Drosophila melanogaster Roe1 (GrpE protein homolog, mitochondrial)

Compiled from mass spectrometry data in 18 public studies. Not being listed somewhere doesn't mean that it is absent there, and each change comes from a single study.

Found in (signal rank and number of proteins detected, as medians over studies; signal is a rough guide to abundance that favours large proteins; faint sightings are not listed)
- testis | no. 300 of 5700 (1 study)
- flight muscle | no. 290 of 2200 (1 study)
- whole body | no. 480 of 3100 (3 studies, 210 to 1700)
- S2R+ cells | no. 830 of 4200 (1 study)
- prepupa | no. 1200 of 6900 (1 study)
- S2 cells | no. 540 of 1400 (1 study)
- S2 cells (Drosophila melanogaster with Cricket paralysis virus) | no. 580 of 1400 (1 study)
- embryo | no. 750 of 1600 (1 study)
- head | no. 1500 of 4600 (4 studies, 430 to 1700)
- larva | no. 1600 of 5100 (2 studies, 1300 to 2000)
- midgut | no. 1000 of 1900 (2 studies, 910 to 1200)

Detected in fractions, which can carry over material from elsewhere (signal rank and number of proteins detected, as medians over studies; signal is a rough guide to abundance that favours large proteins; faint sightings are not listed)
- L2-4 cells, membranes | no. 630 of 3900 (1 study)
- S2 cells, lipid droplets | no. 660 of 4100 (1 study)

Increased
- POLγ exonuclease-deficient mtDNA mutator vs tamas wild-type control, in fat body of third instar Drosophila melanogaster larvae: 1.6× (n=4)
- P. entomophila infection (16 h) vs uninfected, in dissected guts of adult female Drosophila melanogaster: 1.9× (n=5)